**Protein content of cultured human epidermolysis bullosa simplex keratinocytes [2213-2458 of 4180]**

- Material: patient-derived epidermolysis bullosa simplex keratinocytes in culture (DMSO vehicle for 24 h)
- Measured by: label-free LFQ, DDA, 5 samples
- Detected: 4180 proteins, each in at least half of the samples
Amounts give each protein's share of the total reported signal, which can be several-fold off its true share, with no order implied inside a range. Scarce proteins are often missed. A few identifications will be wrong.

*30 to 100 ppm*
AARS2 [Q5JTZ9]; AARSD1 [Q9BTE6]; ABCF3 [Q9NUQ8]; ACOT13 [Q9NPJ3]; ACTR10 [Q9NZ32]; ADPGK [Q9BRR6]; AGFG1 [P52594]; ANP32E [Q9BTT0]; ANXA8 [P13928]; AP3S1 [Q92572]; APP [P05067]; ARFGAP3 [Q9NP61].
ARMC1 [Q9NVT9]; ARPC1A [Q92747]; ASS1 [P00966]; ATAD1 [Q8NBU5]; ATG16L1 [Q676U5]; ATP1B1 [P05026]; ATP5F1D [P30049]; ATP6V1C1 [P21283]; AURKA [O14965]; BABAM1 [Q9NWV8]; BACC1 [Q8IXM2]; BCR [P11274].
BRCC3 [P46736]; BRK1 [Q8WUW1]; C11orf68 [Q9H3H3]; CASP1 [P29466]; CASP4 [P49662]; CASP6 [P55212]; CBL [P22681]; CCDC22 [O60826]; CCNT1 [O60563]; CDC16 [Q13042]; CDC73 [Q6P1J9]; CDK5 [Q00535].
CHMP1A [Q9HD42]; CHTOP [Q9Y3Y2]; CIT [O14578]; CKS1B [P61024]; CLPB [Q9H078]; CMTR1 [Q8N1G2]; COG5 [Q9UP83]; COG6 [Q9Y2V7]; COG7 [P83436]; COMMD8 [Q9NX08]; COMMD9 [Q9P000]; CRIP1 [P50238].
CTR9 [Q6PD62]; CYB5R1 [Q9UHQ9]; CYGB [Q8WWM9]; DBT [P11182]; DDX20 [Q9UHI6]; DDX24 [Q9GZR7]; DHFR [P00374]; DHPS [P49366]; DLG1 [Q12959]; DNAJC2 [Q99543]; DNPH1 [O43598]; DOHH [Q9BU89].
DTD1 [Q8TEA8]; DTX3L [Q8TDB6]; DUSP3 [P51452]; DYNLT1 [P63172]; EEF1A2 [Q05639]; EMC1 [Q8N766]; EPS15 [P42566]; EPS8L2 [Q9H6S3]; ERAP1 [Q9NZ08]; ERGIC1 [Q969X5]; EXOSC4 [Q9NPD3]; FAHD1 [Q6P587].
FAM136A [Q96C01]; FAM3C [Q92520]; FAM83B [Q5T0W9]; FDXR [P22570]; FERMT2 [Q96AC1]; FN3KRP [Q9HA64]; FNTA [P49354]; FRG1 [Q14331]; GGH [Q92820]; GMFB [P60983]; GMPR2 [Q9P2T1]; GNA13 [Q14344].
GNG5 [P63218]; GPHN [Q9NQX3]; GTF3C5 [Q9Y5Q8]; GTPBP1 [O00178]; HIKESHI [Q53FT3]; HIP1R [O75146]; HM13 [Q8TCT9]; HMGA2 [P52926]; HPCAL1/HPCA [P37235]; HTATSF1 [O43719]; IDH3G [P51553]; IFITM3 [Q01628].
INTS3 [Q68E01]; IPO11 [Q9UI26]; IPO8 [O15397]; KEAP1 [Q14145]; KGD4 [P82909]; KIF1B [O60333]; KIF2A [O00139]; LAMP2 [P13473]; LARP4B [Q92615]; LGMN [Q99538]; LSM1 [O15116]; MAD2L1 [Q13257].
MAN2B1 [O00754]; MARK2 [Q7KZI7]; MET [P08581]; METTL3 [Q86U44]; MFN2 [O95140]; MIA3 [Q5JRA6]; MICAL1 [Q8TDZ2]; MMAB [Q96EY8]; MRI1 [Q9BV20]; MRPL15 [Q9P015]; MRPL19 [P49406]; MRPL45 [Q9BRJ2].
MRPL47 [Q9HD33]; MRPL49 [Q13405]; MRPS23 [Q9Y3D9]; MRPS34 [P82930]; MYLK [Q15746]; MYO9B [Q13459]; NAA25 [Q14CX7]; NAPG [Q99747]; NCBP2 [P52298]; NDUFB9 [Q9Y6M9]; NDUFS8 [O00217]; NECAP2 [Q9NVZ3].
NECTIN1 [Q15223]; NELFCD [Q8IXH7]; NHP2 [Q9NX24]; NIT1 [Q86X76]; NME7 [Q9Y5B8]; NOC3L [Q8WTT2]; NPTN [Q9Y639]; NT5C [Q8TCD5]; NT5C2 [P49902]; NUBP2 [Q9Y5Y2]; NUDCD3 [Q8IVD9]; NUDT15 [Q9NV35].
NUDT4 [Q9NZJ9]; NUP37 [Q8NFH4]; NUP58 [Q9BVL2]; NXF1 [Q9UBU9]; OASL [Q15646]; ORC3 [Q9UBD5]; OTUD6B [Q8N6M0]; P3H1 [Q32P28]; PACSIN3 [Q9UKS6]; PAK1 [Q13153]; PARP14 [Q460N5]; PARP9 [Q8IXQ6].
PAWR [Q96IZ0]; PCID2 [Q5JVF3]; PDLIM2 [Q96JY6]; PI4K2A [Q9BTU6]; PIH1D1 [Q9NWS0]; PIK3R4 [Q99570]; PIN1 [Q13526]; PIN4 [Q9Y237]; PIR [O00625]; PKP2 [Q99959]; PM20D2 [Q8IYS1]; POLR1G [O15446].
PPCS [Q9HAB8]; PPIE [Q9UNP9]; PPP2R1B [P30154]; PPP6R2 [O75170]; PPWD1 [Q96BP3]; PRPF38B [Q5VTL8]; PTGFRN [Q9P2B2]; PUS1 [Q9Y606]; QTRT1 [Q9BXR0]; RAB34 [Q9BZG1]; RAB35 [Q15286]; RAB8A [P61006].
RABL6 [Q3YEC7]; RALB [P11234]; RBBP9 [O75884]; RBM22 [Q9NW64]; RBM26 [Q5T8P6]; RBX1 [P62877]; RHOT2 [Q8IXI1]; RIDA [P52758]; RIPK1 [Q13546]; RIPOR1 [Q6ZS17]; RMDN1 [Q96DB5]; RNF40 [O75150].
RPF2 [Q9H7B2]; RPL7L1 [Q6DKI1]; RRAGA/RRAGB [Q7L523]; RRAGC [Q9HB90]; RRAS [P10301]; RRAS2 [P62070]; SCAF4 [O95104]; SCYL2 [Q6P3W7]; SDF2L1 [Q9HCN8]; SERF2 [P84101]; SHC1 [P29353]; SLC2A1 [P11166].
SNX5 [Q9Y5X3]; SPART [Q8N0X7]; SPC24 [Q8NBT2]; SPINT1 [O43278]; SRPRB [Q9Y5M8]; SRRM1 [Q8IYB3]; STAT6 [P42226]; STK3 [Q13188]; STK39 [Q9UEW8]; SUCLG2 [Q96I99]; SURF4 [O15260]; SURF6 [O75683].
TACC2 [O95359]; TANC1 [Q9C0D5]; TAOK3 [Q9H2K8]; TAX1BP3 [O14907]; TBL2 [Q9Y4P3]; TEX10 [Q9NXF1]; THOC2 [Q8NI27]; THOC6 [Q86W42]; THOC7 [Q6I9Y2]; TK1 [P04183]; TMEM263 [Q8WUH6]; TOR1AIP2 [Q8NFQ8].
TP53BP1 [Q12888]; TPBG [Q13641]; TRIM21 [P19474]; TRIM47 [Q96LD4]; TRIR [Q9BQ61]; TRMT1L [Q7Z2T5]; TRMT6 [Q9UJA5]; TTC4 [O95801]; UBE2A [P49459]; UCK2 [Q9BZX2]; UTP14A [Q9BVJ6]; WASF2 [Q9Y6W5].
WDR26 [Q9H7D7]; WRNIP1 [Q96S55]; XPO4 [Q9C0E2]; XRCC4 [Q13426]; ZMPSTE24 [O75844]; ZRANB2 [O95218].